**Becn1 – Beclin-1, Mus musculus**

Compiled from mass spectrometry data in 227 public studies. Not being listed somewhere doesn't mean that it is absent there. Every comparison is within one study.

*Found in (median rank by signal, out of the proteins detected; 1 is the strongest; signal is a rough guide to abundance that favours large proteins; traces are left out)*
- morula: rank 1100 of 3300 (1 study)
- oocytes: rank 1300 of 3600 (4 studies, 430 to 3100)
- oocytes and preimplantation embryos: rank 1200 of 2600 (1 study)
- 1-cell embryo: rank 1300 of 2500 (1 study)
- B cells: rank 2200 of 6800 (2 studies, 2100 to 2200)
- Th17 cells: rank 2100 of 6000 (1 study)
- NIH-3T3 cells: rank 2200 of 6200 (2 studies, 750 to 3700)
- liver sinusoidal endothelial cells: rank 2300 of 6500 (1 study)
- peritoneal mast cells: rank 2000 of 4700 (1 study)
- kidney tubules: rank 2300 of 6100 (2 studies, 920 to 3700)
- full-grown oocytes: rank 1800 of 3800 (2 studies, 1500 to 2200)
- activated CD4+ T cells: rank 2100 of 4600 (2 studies, 1600 to 2500)
- 2-cell embryo: rank 1400 of 2200 (1 study)
- cortical neurons: rank 2900 of 8600 (1 study)
- spleen B cells: rank 2500 of 5900 (2 studies, 2300 to 2600)
- kidney glomerulus: rank 3000 of 8800 (1 study)
- peritoneal macrophages: rank 2700 of 6800 (1 study)
- peritoneal exudate cells: rank 2300 of 4700 (1 study)
- 4-cell embryo: rank 2000 of 3600 (2 studies, 1200 to 2700)
- ML-1 cells: rank 2800 of 7000 (1 study)
- activated B cells: rank 3000 of 7800 (2 studies, 2500 to 3400)
- thalamus: rank 3200 of 8800 (1 study)
- NSC-34 cells: rank 2700 of 6300 (1 study)
- cultured microglia: rank 2900 of 7000 (1 study)
- splenic red pulp macrophages: rank 2800 of 6400 (1 study)
- pancreatic islets: rank 2800 of 5900 (3 studies, 2500 to 3800)
- podocytes: rank 3100 of 7400 (1 study)
- spermatocytes: rank 3000 of 7000 (1 study)
- cortical astrocytes: rank 2900 of 6500 (1 study)
- marginal zone B cells: rank 2500 of 4900 (1 study)
- splenic marginal zone B cells: rank 2600 of 4900 (1 study)
- striatum: rank 3100 of 7200 (4 studies, 1100 to 4600)
- Hoxb8-derived neutrophils: rank 2300 of 3900 (1 study)
- forebrain: rank 3200 of 7600 (1 study)
- brown adipose tissue: rank 3100 of 6600 (2 studies, 1900 to 4300)
- cortex: rank 2500 of 4200 (1 study)
- immortalized bone marrow-derived macrophages: rank 2500 of 4400 (1 study)
- 8-cell embryo: rank 2400 of 3900 (2 studies, 1600 to 3100)
- bEnd.3 cells: rank 2800 of 5600 (1 study)
- visceral adipose tissue: rank 3600 of 8700 (1 study)
- cerebral cortex: rank 3200 of 6900 (6 studies, 1200 to 4000)
- Th2 cells: rank 3300 of 7200 (2 studies, 2700 to 3900)
- prefrontal cortex: rank 3100 of 6200 (3 studies, 3000 to 3300)
- bone marrow-derived macrophages: rank 3200 of 6300 (5 studies, 2500 to 4400)
- B16 cells: rank 3000 of 5600 (1 study)
- T-cell blasts: rank 2600 of 4100 (1 study)
- N9 microglia: rank 3200 of 6300 (1 study)
- mast cells: rank 3200 of 6600 (1 study)
- CGR8 cells: rank 3100 of 6000 (1 study)
- Hoxb8-derived macrophages: rank 2900 of 5100 (2 studies)
- liver endothelial cells: rank 2600 of 4100 (1 study)
- glomeruli: rank 4000 of 9700 (1 study)
- subcutaneous adipose tissue: rank 3800 of 8700 (1 study)
- microglia: rank 3200 of 6300 (7 studies, 1800 to 4300)
- lung fibroblasts: rank 3500 of 7100 (1 study)
- mini-oocytes: rank 3200 of 6000 (1 study)
- BV-2 cells: rank 3500 of 7100 (2 studies, 3300 to 3700)
- heart: rank 3200 of 5900 (1 study)
- spermatogonia: rank 3200 of 5900 (2 studies, 2800 to 3600)
- lung: rank 3600 of 7300 (8 studies, middle half 3200 to 3800)
- brain: rank 3400 of 6700 (19 studies, middle half 3000 to 4000)
- midbrain: rank 3000 of 5100 (1 study)
- cerebellum: rank 3400 of 6600 (5 studies, 1100 to 4100)
- Hoxb8 progenitor cells: rank 2900 of 4800 (1 study)
- glomerular endothelial cells: rank 2700 of 4000 (1 study)
- activated splenocytes: rank 3000 of 5000 (1 study)
- hippocampus: rank 3100 of 5200 (19 studies, middle half 2800 to 3400)
- MutuDC cells: rank 3400 of 6400 (1 study)
- spinal cord macrophages: rank 3900 of 8400 (1 study)
- hematopoietic progenitor cells: rank 3500 of 6600 (1 study)
- thoracic aorta: rank 3800 of 7900 (1 study)
- naive CD4+ T cells: rank 2900 of 4500 (1 study)
- spleen: rank 3800 of 7800 (8 studies, middle half 2900 to 4500)
- testis: rank 4000 of 8400 (3 studies, 3700 to 5800)
- late 2-cell embryo: rank 3200 of 5200 (2 studies, 2900 to 3400)
- fibroblasts: rank 3900 of 7900 (1 study)
- naive CD8+ T cells: rank 3000 of 4700 (2 studies, 2600 to 3500)
- colon: rank 4100 of 8800 (3 studies, 4100 to 4500)
- C2C12 cells: rank 3700 of 7200 (1 study)
- LLC cells: rank 3300 of 5500 (1 study)
- CD4+ T cells: rank 3800 of 7100 (5 studies, 3400 to 4900)
- round spermatids: rank 3800 of 7000 (1 study)
- dorsal root ganglion: rank 4300 of 8800 (2 studies, 4200 to 4400)
- retina: rank 4000 of 7300 (3 studies, 3800 to 4400)
- preosteoclasts: rank 3500 of 5600 (1 study)
- blood progenitor cells: rank 4300 of 8300 (1 study)
- tenocytes: rank 3700 of 6200 (1 study)
- macrophages: rank 3500 of 5500 (2 studies, 3500 to 3600)
- nucleus accumbens: rank 3500 of 5400 (1 study)
- pericytes: rank 3400 of 5000 (1 study)
- soleus muscle: rank 3400 of 4800 (1 study)
- T cells: rank 4000 of 6800 (2 studies, 3800 to 4200)
- embryonic fibroblasts: rank 4100 of 6900 (9 studies, middle half 3700 to 4300)
- sciatic nerve: rank 4100 of 7000 (3 studies, 3500 to 4900)
- RAW264.7 cells: rank 3900 of 6200 (1 study)
- immortalized macrophages: rank 3500 of 4900 (1 study)
- kidney: rank 4200 of 7400 (7 studies, 3200 to 5900)
- cardiac outflow tract: rank 3900 of 6200 (1 study)
- lymph node T cells: rank 4100 of 7000 (1 study)
- hypothalamus: rank 4200 of 7100 (2 studies, 3900 to 4500)
- embryonic stem cells: rank 4200 of 6800 (5 studies, 3200 to 5000)
- cytotoxic T cells: rank 4200 of 6800 (2 studies)
- spinal cord stem cell cultures: rank 4500 of 7700 (1 study)
- CD8+ T cells: rank 4300 of 6900 (8 studies, middle half 4100 to 4600)
- hepatoma cells: rank 4800 of 8600 (1 study)
- MIN6 cells: rank 4800 of 8300 (1 study)
- J774A.1 cells: rank 4000 of 5900 (1 study)
- posterior presomitic mesoderm: rank 4600 of 7800 (1 study)
- primary neurons: rank 5100 of 9200 (1 study)
- IMG microglial cells: rank 4700 of 7700 (2 studies, 4500 to 4900)
- gonadal white adipocytes: rank 4600 of 7600 (1 study)
- liver: rank 4500 of 7200 (17 studies, middle half 3700 to 4700)
- intestine: rank 4800 of 7800 (2 studies, 4300 to 5300)
- colon epithelial cells: rank 4600 of 7300 (2 studies, 4400 to 4800)
- thymus: rank 4900 of 8000 (1 study)
- B16-F10 cells: rank 4700 of 7400 (1 study)
- intestinal epithelial cells: rank 4700 of 7300 (1 study)
- bone marrow inflammatory monocytes: rank 4600 of 6700 (1 study)
- bone marrow: rank 4900 of 7600 (2 studies, 4300 to 5400)
- anterior presomitic mesoderm: rank 5000 of 7800 (1 study)
- brain endothelial cells: rank 5000 of 7200 (1 study)
- pancreas: rank 5300 of 7900 (1 study)
- somites: rank 5400 of 7800 (1 study)

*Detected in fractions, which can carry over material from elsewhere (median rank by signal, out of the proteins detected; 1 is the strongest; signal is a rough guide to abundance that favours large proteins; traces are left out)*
- brain and spinal cord, myelin: rank 980 of 4400 (1 study)
- brain microvessels, microvascular fragments: rank 2600 of 9100 (1 study)

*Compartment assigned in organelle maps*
- cytoplasm: liver

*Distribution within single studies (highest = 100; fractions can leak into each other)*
- brain 100, liver 62, kidney 48

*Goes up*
- rapamycin vs no rapamycin, both with anti-IgM + anti-CD40 + IL-4 — primary B cells from mouse lymph nodes, activated in culture — 1.5x (n=3)
- Pam3CSK4 (100 ng/mL, 6 h) vs untreated — immortalized bone-marrow-derived macrophages from mice — 1.7x (n=3)
- Pam3CSK4 priming then transfected lipid IVa vs untreated — immortalized bone-marrow-derived macrophages from mice — 1.6x (n=3)
- hepatocyte Tsc1 knockout with RagA GTP vs wild type — livers of adult female mice after 24 h fasting — 1.3x (n=4)
- hepatocyte-specific Atg7 knockout vs control — cytoplasmic fraction of livers from 3-month-old C57BL/6 mice — 2x
- hepatocyte Atg7 knockout with p62 T352A vs control — cytoplasmic fraction of livers from 3-month-old C57BL/6 mice — 2x
- postnatal day 15 vs day 10 — oocytes isolated from mouse ovaries — 1.7x (n=6)
- Pkp2 conditional knockout vs control — right ventricle of mice — 1.5x (n=5)
- 4 weeks vs 1 week of age — spleen of C57BL/6J mice — 1.6x (n=10)
- high-fat diet vs control diet — visceral white adipose tissue of adult male C57BL/6 mice — 1.7x (n=6)
- high-fat diet in low responders vs control diet — visceral white adipose tissue of adult male C57BL/6 mice — 1.7x (n=6)

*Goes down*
- LPS + IL-4 stimulation vs naive — primary B cells from mouse lymph nodes, activated in culture — 1.6x (n=3)
- activated vs naive — primary B cells from mouse lymph nodes — 2.3x (n=3)
- anti-CD40 + IL-4 (40 h) vs naive — B cells purified from lymph nodes of adult C57BL/6 mice — 2.1x (n=3)
- anti-IgM (40 h) vs naive — B cells purified from lymph nodes of adult C57BL/6 mice — 2.3x (n=3)
- anti-IgM + anti-CD40 (40 h) vs naive — B cells purified from lymph nodes of adult C57BL/6 mice — 2.6x (n=3)
- anti-IgM + anti-CD40 + IL-4 (40 h) vs naive — B cells purified from lymph nodes of adult C57BL/6 mice — 2x (n=3)
- anti-IgM + IL-4 (40 h) vs naive — B cells purified from lymph nodes of adult C57BL/6 mice — 1.8x (n=3)
- 4F mini-oocytes (day 21) vs in vivo fully grown oocytes — oocyte-like cells (mini-oocytes) induced in culture from mouse embryonic stem cells vs fully grown oocytes collected from ovaries of mice — 1.8x (n=3)
- 8F mini-oocytes (day 21) vs in vivo fully grown oocytes — oocyte-like cells (mini-oocytes) induced in culture from mouse embryonic stem cells vs fully grown oocytes collected from ovaries of mice — 2.2x (n=3)
- IFN-γ and LPS (24 h) vs untreated — mouse RAW264.7 macrophage cell line — 5.3x (n=3, technical repeats)

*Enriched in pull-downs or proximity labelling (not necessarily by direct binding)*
- LysoTag lysosome IP vs mock IP — anti-HA pull-downs from homozygous VPS35 D620N knock-in mouse embryonic fibroblasts — 5x (n=6)
- TMEM192-3xHA anti-HA LysoIP vs untagged background, cells without human APOE — anti-HA lysosome immunoprecipitates from mouse Neuro-2a neuroblastoma cells — 29x (n=3)

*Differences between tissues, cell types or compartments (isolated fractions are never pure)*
- kidney vs brain — Mus musculus — 2.1x lower (n=2)
- kidney vs brain — Mus musculus — 1.6x lower (n=2)
- liver vs brain — Mus musculus — 1.6x lower (n=2)
- liver vs brain — Mus musculus — 1.4x lower (n=2)
- pDC vs cDC1 — Mus musculus — 1.7x higher (n=4)
- podocytes vs endothelial cells — Mus musculus — 1.9x lower (n=5)